# Liver anionic metabolites in male C57BL/6 mice on high-fat or chow diet (HILIC negative mode)

Male C57BL/6 mice were fed a 60%-fat diet or standard chow for four months to model diet-induced fatty liver, with 0.2% DMSO in the drinking water for the last two. Livers were taken after an overnight fast. Polar metabolites were measured by hydrophilic-interaction LC-QTOF in negative ion mode.

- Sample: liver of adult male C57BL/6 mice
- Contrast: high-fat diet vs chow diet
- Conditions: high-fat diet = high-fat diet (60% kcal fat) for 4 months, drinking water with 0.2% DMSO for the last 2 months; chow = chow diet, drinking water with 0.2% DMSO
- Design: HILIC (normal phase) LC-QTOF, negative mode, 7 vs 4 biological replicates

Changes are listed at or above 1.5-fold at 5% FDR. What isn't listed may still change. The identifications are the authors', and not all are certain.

Of 255 compounds compared, 2 were higher and 4 lower in “high-fat diet” than in “chow”.

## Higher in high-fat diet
Compound	Fold	Replicates agreeing
Glutamyl-taurine	3.5x	7/7
Uric acid	2.5x	6/6

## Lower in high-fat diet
Name	Fold	Replicates agreeing
5-Methylcytidine	7.3x	4/4
N-Acetylglucosamine	2.9x	7/7
Glycochenodeoxycholic acid 3-sulfate	2.7x	7/7
N-Acetylneuraminic acid	1.8x	6/6

Few metabolites in this mode pass the test for a difference between the diets. Uric acid, a product of purine breakdown, is 2.5-fold higher on the high-fat diet, and 5-methylcytidine is 7.3-fold lower.